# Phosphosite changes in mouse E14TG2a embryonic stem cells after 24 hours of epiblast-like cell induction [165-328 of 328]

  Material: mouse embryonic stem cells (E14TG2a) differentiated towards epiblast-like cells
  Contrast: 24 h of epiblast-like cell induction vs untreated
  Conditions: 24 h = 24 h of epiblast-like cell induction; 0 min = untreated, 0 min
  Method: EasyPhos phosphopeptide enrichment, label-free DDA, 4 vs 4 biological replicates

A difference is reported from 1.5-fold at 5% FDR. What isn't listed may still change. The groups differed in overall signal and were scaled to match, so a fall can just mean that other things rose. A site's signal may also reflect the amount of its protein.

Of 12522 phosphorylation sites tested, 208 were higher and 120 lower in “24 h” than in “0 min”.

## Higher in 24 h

| symbol | residue | protein id | name | factor | same direction in | q |
| --- | --- | --- | --- | --- | --- | --- |
| Arfip2 | S76 | Q8K221 | Arfaptin-2 | 5.6x | 4/4 | 0.03 |
| Phf6 | S155 | Q9D4J7 | PHD finger protein 6 | 5.6x | 4/4 | 0.01 |
| Ube4b | S84 | Q9ES00 | Ubiquitin conjugation factor E4 B | 5.5x | 4/4 | 0.03 |
| Plekha5 | S1243 | E9Q6H8 | Pleckstrin homology domain containing, family A member 5 | 5.4x | 3/3 | 0.02 |
| Phldb1 | S541 | Q6PDH0 | Pleckstrin homology-like domain family B member 1 | 5.4x | 4/4 | 0.01 |
| Sox3 | S309 | P53784 | Transcription factor SOX-3 | 5.4x | 4/4 | 0.01 |
| Sall2 | S803 | Q9QX96 | Sal-like protein 2 | 5.3x | 4/4 | 0.03 |
| Bend3 | S385 | Q6PAL0 | BEN domain-containing protein 3 | 5.2x | 3/3 | 0.04 |
| Foxk1 | S427 | P42128 | Forkhead box protein K1 | 5.2x | 4/4 | 0.02 |
| Phldb1 | S553 | Q6PDH0 | Pleckstrin homology-like domain family B member 1 | 5.2x | 4/4 | 0.04 |
| Rbm3 | S133 | O89086 | RNA-binding protein 3 | 5.2x | 4/4 | 0.04 |
| Birc6 | S584 | O88738 | Baculoviral IAP repeat-containing protein 6 | 5.1x | 4/4 | 0.03 |
| Pkp2 | S155 | Q9CQ73 | Plakophilin-2 | 5.1x | 4/4 | 0.04 |
| L3mbtl3 | T609 | Q8BLB7 | Lethal(3)malignant brain tumor-like protein 3 | 5x | 4/4 | 0.03 |
| Skt | T470 | A2AQ25 | Sickle tail protein | 5x | 4/4 | 0.03 |
| Mybbp1a | S1187 | Q7TPV4 | Myb-binding protein 1A | 5x | 4/4 | 0.04 |
| Ajuba | S239 | Q91XC0 | LIM domain-containing protein ajuba | 4.9x | 4/4 | 0.03 |
| Psrc1 | S22 | Q9D0P7 | Proline/serine-rich coiled-coil protein 1 | 4.9x | 4/4 | 0.05 |
| Phf6 | S145 | Q9D4J7 | PHD finger protein 6 | 4.9x | 4/4 | 0.01 |
| Tns3 | S690 | Q5SSZ5 | Tensin-3 | 4.9x | 4/4 | 0.02 |
| Fnip2 | S721 | Q80TD3 | Folliculin-interacting protein 2 | 4.9x | 4/4 | 0.01 |
| Lrch4 | S21 | Q921G6 | Leucine-rich repeat and calponin homology domain-containing protein 4 | 4.8x | 4/4 | 0.02 |
| Ccdc6 | S233 | D3YZP9 | Coiled-coil domain-containing protein 6 | 4.8x | 4/4 | 0.03 |
| Pkp2 | S154 | Q9CQ73 | Plakophilin-2 | 4.8x | 4/4 | 0.05 |
| Ccdc6 | S237 | D3YZP9 | Coiled-coil domain-containing protein 6 | 4.8x | 4/4 | 0.02 |
| Kars1 | S592 | Q99MN1 | Lysine--tRNA ligase | 4.7x | 4/4 | 0.04 |
| Garem1 | S609 | Q3UFT3 | GRB2-associated and regulator of MAPK protein | 4.7x | 3/3 | 0.04 |
| Garem1 | S613 | Q3UFT3 | GRB2-associated and regulator of MAPK protein | 4.7x | 3/3 | 0.04 |
| Rps6ka6 | S392 | Q7TPS0 | Ribosomal protein S6 kinase | 4.7x | 4/4 | 0.03 |
| Eif4enif1 | S73 | Q9EST3 | Eukaryotic translation initiation factor 4E transporter | 4.7x | 4/4 | 0.03 |
| Chd4 | S1524 | Q6PDQ2 | Chromodomain-helicase-DNA-binding protein 4 | 4.6x | 4/4 | 0.03 |
| Ibtk | S1005 | Q6ZPR6 | Inhibitor of Bruton tyrosine kinase | 4.6x | 4/4 | 0.03 |
| Psrc1 | S65 | Q9D0P7 | Proline/serine-rich coiled-coil protein 1 | 4.6x | 4/4 | 0.04 |
| Lmtk2 | S615 | Q3TYD6 | Serine/threonine-protein kinase LMTK2 | 4.6x | 4/4 | 0.01 |
| Znf652 | S203 | Q5DU09 | Zinc finger protein 652 | 4.6x | 4/4 | 0.04 |
| Skt | S474 | A2AQ25 | Sickle tail protein | 4.5x | 4/4 | 0.03 |
| Psmd4 | T250 | O35226 | 26S proteasome non-ATPase regulatory subunit 4 | 4.5x | 4/4 | 0.01 |
| Gprasp1 | S862 and/or T864 | Q5U4C1 | G-protein coupled receptor-associated sorting protein 1 | 4.5x | 3/3 | 0.04 |
| Dock5 | S1832 | B2RY04 | Dedicator of cytokinesis protein 5 | 4.5x | 4/4 | 0.01 |
| Aak1 | S668 | Q3UHJ0 | AP2-associated protein kinase 1 | 4.4x | 4/4 | 0.01 |
| Lmtk2 | S611 | Q3TYD6 | Serine/threonine-protein kinase LMTK2 | 4.4x | 4/4 | 0.01 |
| Fzr1 | S138 | Q9R1K5 | Fizzy-related protein homolog | 4.4x | 4/4 | 0.04 |
| Tle4 | S250 | Q62441 | Transducin-like enhancer protein 4 | 4.4x | 4/4 | 0.03 |
| Zfp532 | S346 | S4R2I9 | Zinc finger protein 532 | 4.4x | 4/4 | 0.01 |
| Osbpl8 | S328 | B9EJ86 | Oxysterol-binding protein-related protein 8 | 4.3x | 4/4 | 0.03 |
| Osbpl8 | S331 | B9EJ86 | Oxysterol-binding protein-related protein 8 | 4.3x | 4/4 | 0.03 |
| Cttnbp2nl | S481 | Q99LJ0 | CTTNBP2 N-terminal-like protein | 4.3x | 3/3 | 0.04 |
| Utf1 | S54 | Q6J1H4 | Undifferentiated embryonic cell transcription factor 1 | 4.2x | 4/4 | 0.008 |
| Nup214 | S639 | Q80U93 | Nuclear pore complex protein Nup214 | 4.2x | 4/4 | 0.02 |
| Peak1 | S565 | Q69Z38 | Inactive tyrosine-protein kinase PEAK1 | 4.2x | 4/4 | 0.04 |
| Shroom4 | S460 | Q1W617 | Protein Shroom4 | 4.2x | 4/4 | 0.05 |
| Fnip2 | S723 | Q80TD3 | Folliculin-interacting protein 2 | 4.2x | 4/4 | 0.03 |
| Vcpip1 | S996 | Q8CDG3 | Deubiquitinating protein VCPIP1 | 4.1x | 4/4 | 0.02 |
| Srrm2 | S1535 | Q8BTI8 | Serine/arginine repetitive matrix protein 2 | 4.1x | 4/4 | 0.02 |
| Macf1 | S2081 | E9PVY8 | Microtubule-actin cross-linking factor 1 | 4.1x | 4/4 | 0.03 |
| Nasp | S175 | Q99MD9 | Nuclear autoantigenic sperm protein | 4.1x | 4/4 | 0.04 |
| Slc38a1 | S56 | Q8K2P7 | Sodium-coupled neutral amino acid symporter 1 | 4.1x | 4/4 | 0.02 |
| Tns3 | S1144 | Q5SSZ5 | Tensin-3 | 4x | 4/4 | 0.03 |
| Mtus1 | S1204 | Q5HZI1 | Microtubule-associated tumor suppressor 1 homolog | 4x | 4/4 | 0.04 |
| Akap12 | S1351 | Q9WTQ5 | A-kinase anchor protein 12 | 4x | 4/4 | 0.01 |
| Zyx | S336 | Q62523 | Zyxin | 4x | 4/4 | 0.03 |
| Fam169a | S359 | Q5XG69 | Soluble lamin-associated protein of 75 kDa | 4x | 4/4 | 0.01 |
| Rims2 | S1095 | Q9EQZ7 | Regulating synaptic membrane exocytosis protein 2 | 4x | 4/4 | 0.02 |
| Psrc1 | S70 | Q9D0P7 | Proline/serine-rich coiled-coil protein 1 | 3.9x | 4/4 | 0.05 |
| Kdm2b | S952 | Q6P1G2 | Lysine-specific demethylase 2B | 3.9x | 4/4 | 0.03 |
| Zfand3 | S129 | Q497H0 | AN1-type zinc finger protein 3 | 3.8x | 4/4 | 0.02 |
| Prr14 | S140 | Q7TPN9 | Proline-rich protein 14 | 3.8x | 4/4 | 0.01 |
| Larp1 | S743 | Q6ZQ58 | La-related protein 1 | 3.8x | 4/4 | 0.01 |
| Kdm2b | S991 | Q6P1G2 | Lysine-specific demethylase 2B | 3.8x | 4/4 | 0.03 |
| Gapvd1 | T762 | Q6PAR5 | GTPase-activating protein and VPS9 domain-containing protein 1 | 3.7x | 4/4 | 0.03 |
| Skt | S313 | A2AQ25 | Sickle tail protein | 3.7x | 4/4 | 0.009 |
| Nedd4l | S508 | Q8CFI0 | E3 ubiquitin-protein ligase NEDD4-like | 3.7x | 4/4 | 0.03 |
| Cgnl1 | S203 | Q6AW69 | Cingulin-like protein 1 | 3.7x | 4/4 | 0.02 |
| Huwe1 | S2362 | Q7TMY8 | E3 ubiquitin-protein ligase HUWE1 | 3.7x | 4/4 | 0.02 |
| Skt | S326 | A2AQ25 | Sickle tail protein | 3.6x | 4/4 | 0.01 |
| Zic3 | S203 | Q62521 | Zinc finger protein ZIC 3 | 3.6x | 2/2 | 0.05 |
| Slc4a7 | S271 | Q8BTY2 | Anion exchange protein | 3.6x | 3/3 | 0.04 |
| Bin1 | S304 | O08539 | Myc box-dependent-interacting protein 1 | 3.6x | 4/4 | 0.03 |
| Kdm2b | S984 | Q6P1G2 | Lysine-specific demethylase 2B | 3.5x | 4/4 | 0.04 |
| Nefm | S44 | P08553 | Neurofilament medium polypeptide | 3.5x | 4/4 | 0.03 |
| Utf1 | S48 | Q6J1H4 | Undifferentiated embryonic cell transcription factor 1 | 3.5x | 4/4 | 0.04 |
| Zic5 | S559 | Q7TQ40 | Zinc finger protein ZIC 5 | 3.5x | 4/4 | 0.02 |
| Gapvd1 | S758 | Q6PAR5 | GTPase-activating protein and VPS9 domain-containing protein 1 | 3.4x | 4/4 | 0.03 |
| Larp1 | S498 | Q6ZQ58 | La-related protein 1 | 3.4x | 4/4 | 0.04 |
| Marcks | S27 | P26645 | Myristoylated alanine-rich C-kinase substrate | 3.4x | 4/4 | 0.03 |
| Phldb1 | S520 | Q6PDH0 | Pleckstrin homology-like domain family B member 1 | 3.3x | 4/4 | 0.02 |
| Phldb1 | S522 | Q6PDH0 | Pleckstrin homology-like domain family B member 1 | 3.3x | 4/4 | 0.02 |
| Rai14 | S340 | Q9EP71 | Ankycorbin | 3.3x | 4/4 | 0.02 |
| Depdc5 | S496 | P61460 | GATOR1 complex protein DEPDC5 | 3.3x | 4/4 | 0.05 |
| Fzr1 | S36 | Q9R1K5 | Fizzy-related protein homolog | 3.3x | 4/4 | 0.02 |
| Senp1 | S64 | P59110 | Sentrin-specific protease 1 | 3.2x | 4/4 | 0.05 |
| Fzr1 | S40 | Q9R1K5 | Fizzy-related protein homolog | 3.2x | 4/4 | 0.02 |
| Pard3 | S692 | Q99NH2 | Partitioning defective 3 homolog | 3.1x | 4/4 | 0.03 |
| Tns3 | S1149 | Q5SSZ5 | Tensin-3 | 3.1x | 4/4 | 0.02 |
| Hjurp | S613 | Q6PG16 | Holliday junction recognition protein | 3.1x | 4/4 | 0.04 |
| Kdm2b | S948 | Q6P1G2 | Lysine-specific demethylase 2B | 3.1x | 4/4 | 0.03 |
| Shroom3 | S969 | Q9QXN0 | Protein Shroom3 | 3.1x | 4/4 | 0.04 |
| Larp1 | S494 | Q6ZQ58 | La-related protein 1 | 3.1x | 4/4 | 0.03 |
| Clasp2 | S333 | Q8BRT1 | CLIP-associating protein 2 | 3.1x | 4/4 | 0.05 |
| Agfg1 | T177 | Q8K2K6 | Arf-GAP domain and FG repeat-containing protein 1 | 3.1x | 4/4 | 0.03 |
| Larp1 | S751 | Q6ZQ58 | La-related protein 1 | 3x | 4/4 | 0.04 |
| Huwe1 | S2365 | Q7TMY8 | E3 ubiquitin-protein ligase HUWE1 | 3x | 4/4 | 0.02 |
| Tle4 | S292 | Q62441 | Transducin-like enhancer protein 4 | 3x | 4/4 | 0.02 |
| Jarid2 | S449 | Q62315 | Protein Jumonji | 3x | 4/4 | 0.03 |
| Rims2 | S1285 | Q9EQZ7 | Regulating synaptic membrane exocytosis protein 2 | 2.9x | 4/4 | 0.05 |
| Ptpn14 | S593 | Q62130 | Tyrosine-protein phosphatase non-receptor type 14 | 2.9x | 4/4 | 0.03 |
| Vcpip1 | S997 | Q8CDG3 | Deubiquitinating protein VCPIP1 | 2.8x | 4/4 | 0.03 |
| Ehbp1 | S446 | Q69ZW3 | EH domain-binding protein 1 | 2.8x | 4/4 | 0.03 |
| Zfp532 | S349 | S4R2I9 | Zinc finger protein 532 | 2.8x | 4/4 | 0.03 |
| Akirin2 | S18 | B1AXD8 | Akirin-2 | 2.8x | 4/4 | 0.04 |
| Wnk3 | S1550 | Q80XP9 | Serine/threonine-protein kinase WNK3 | 2.7x | 4/4 | 0.02 |
| Rif1 | S405 | Q6PR54 | Telomere-associated protein RIF1 | 2.7x | 4/4 | 0.04 |
| Ptpn14 | S594 | Q62130 | Tyrosine-protein phosphatase non-receptor type 14 | 2.7x | 4/4 | 0.04 |
| Nifk | S304 | Q91VE6 | MKI67 FHA domain-interacting nucleolar phosphoprotein | 2.7x | 4/4 | 0.02 |
| Zfp532 | S313 | S4R2I9 | Zinc finger protein 532 | 2.7x | 4/4 | 0.04 |
| Hmga2 | S44 | P52927 | High mobility group protein HMGI-C | 2.7x | 4/4 | 0.03 |
| Map1b | S1793 | P14873 | Microtubule-associated protein 1B | 2.7x | 4/4 | 0.04 |
| Plec | S1443 | Q9QXS1 | Plectin | 2.6x | 4/4 | 0.03 |
| Kdm2b | S887 | Q6P1G2 | Lysine-specific demethylase 2B | 2.6x | 4/4 | 0.04 |
| Sall2 | S794 | Q9QX96 | Sal-like protein 2 | 2.6x | 4/4 | 0.05 |
| Atxn2 | S832 | O70305 | Ataxin-2 | 2.6x | 4/4 | 0.04 |
| Bltp3b | S418 | A2RSJ4 | Bridge-like lipid transfer protein family member 3B | 2.6x | 4/4 | 0.05 |
| Cep170b | S965 | Q80U49 | Centrosomal protein of 170 kDa protein B | 2.6x | 4/4 | 0.04 |
| Jmjd1c | S436 | Q69ZK6 | Probable JmjC domain-containing histone demethylation protein 2C | 2.6x | 4/4 | 0.03 |
| Wnk3 | S1553 | Q80XP9 | Serine/threonine-protein kinase WNK3 | 2.5x | 4/4 | 0.03 |
| Nup188 | S1727 | Q6ZQH8 | Nucleoporin NUP188 | 2.5x | 4/4 | 0.03 |

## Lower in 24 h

| symbol | site | protein id | protein name | factor | same direction in | q |
| --- | --- | --- | --- | --- | --- | --- |
| Llgl1 | S989 | Q80Y17 | Lethal(2) giant larvae protein homolog 1 | 3.6x | 4/4 | 0.03 |
| Ncam1 | S887 | P13595 | Neural cell adhesion molecule 1 | 3.6x | 4/4 | 0.05 |
| Arhgap17 | T734 | Q3UIA2 | Rho GTPase-activating protein 17 | 3.6x | 4/4 | 0.02 |
| Clasp2 | S20 | Q8BRT1 | CLIP-associating protein 2 | 3.5x | 3/3 | 0.05 |
| Eya1 | S313 | P97767 | Protein phosphatase EYA1 | 3.5x | 4/4 | 0.02 |
| Alpl | S110 | P09242 | Alkaline phosphatase, tissue-nonspecific isozyme | 3.4x | 4/4 | 0.01 |
| Itpka | S20 | Q8R071 | Inositol-trisphosphate 3-kinase A | 3.4x | 4/4 | 0.01 |
| Klf2 | T243 | Q60843 | Krueppel-like factor 2 | 3.4x | 4/4 | 0.02 |
| Shroom2 | S330 | A2ALU4 | Protein Shroom2 | 3.3x | 3/3 | 0.04 |
| Nhsl3 | S325 | A2A7S8 | NHS-like protein 3 | 3.3x | 4/4 | 0.03 |
| Itsn1 | S895 | Q9Z0R4 | Intersectin-1 | 3.3x | 4/4 | 0.03 |
| Nhsl3 | T183 | A2A7S8 | NHS-like protein 3 | 3.3x | 4/4 | 0.03 |
| Tmf1 | S340 | B9EKI3 | TATA element modulatory factor | 3.2x | 4/4 | 0.04 |
| Fancm | S1637 and/or S1638 | Q8BGE5 | Fanconi anemia group M protein homolog | 3.2x | 4/4 | 0.04 |
| Smtnl2 | S248 | Q8CI12 | Smoothelin-like protein 2 | 3.2x | 4/4 | 0.04 |
| Nav1 | S21 | Q8CH77 | Neuron navigator 1 | 3.2x | 4/4 | 0.04 |
| Sh3pxd2a | S1034 | O89032 | SH3 and PX domain-containing protein 2A | 3.2x | 4/4 | 0.03 |
| Sh3bp1 | S535 | P55194 | SH3 domain-binding protein 1 | 3.1x | 3/3 | 0.03 |
| Dennd2b | S619 | Q924W7 | DENN domain-containing protein 2B | 3.1x | 3/3 | 0.04 |
| H1-5 | S2 | P43276 | Histone H1.5 | 3.1x | 3/3 | 0.05 |
| Nhsl3 | S377 | A2A7S8 | NHS-like protein 3 | 3.1x | 4/4 | 0.05 |
| Kat6b | S1140 | Q8BRB7 | Histone acetyltransferase KAT6B | 3x | 3/3 | 0.05 |
| Med1 | T1051 | Q925J9 | Mediator of RNA polymerase II transcription subunit 1 | 2.9x | 4/4 | 0.05 |
| Nes | S977 | Q6P5H2 | Nestin | 2.9x | 4/4 | 0.04 |
| H1-3 | S2 | P43277 | Histone H1.3 | 2.9x | 4/4 | 0.02 |
| Tle3 | S245 | Q08122 | Transducin-like enhancer protein 3 | 2.9x | 4/4 | 0.02 |
| Rnf213 | S274 | E9Q555 | E3 ubiquitin-protein ligase RNF213 | 2.8x | 4/4 | 0.05 |
| Ints1 | S104 | Q6P4S8 | Integrator complex subunit 1 | 2.8x | 4/4 | 0.03 |
| Ank3 | S960 | G5E8K5 | Ankyrin-3 | 2.8x | 4/4 | 0.04 |
| Msl3 | S404 and/or T409 | Q9WVG9 | MSL complex subunit 3 | 2.7x | 4/4 | 0.05 |
| Nhsl3 | S543 | A2A7S8 | NHS-like protein 3 | 2.6x | 4/4 | 0.03 |
| Arhgap17 | S739 | Q3UIA2 | Rho GTPase-activating protein 17 | 2.6x | 4/4 | 0.04 |
| Aff1 | S382 | O88573 | AF4/FMR2 family member 1 | 2.5x | 4/4 | 0.05 |
| Brpf3 | S19 | B2KF05 | Bromodomain and PHD finger-containing protein 3 | 2.5x | 4/4 | 0.03 |
| Brpf3 | S17 | B2KF05 | Bromodomain and PHD finger-containing protein 3 | 2.5x | 4/4 | 0.03 |
| Klf3 | S78 | Q60980 | Krueppel-like factor 3 | 2.3x | 4/4 | 0.04 |
| Klf3 | S71 | Q60980 | Krueppel-like factor 3 | 2.3x | 4/4 | 0.04 |
| H1-4 | S2 | P43274 | Histone H1.4 | 2.2x | 4/4 | 0.04 |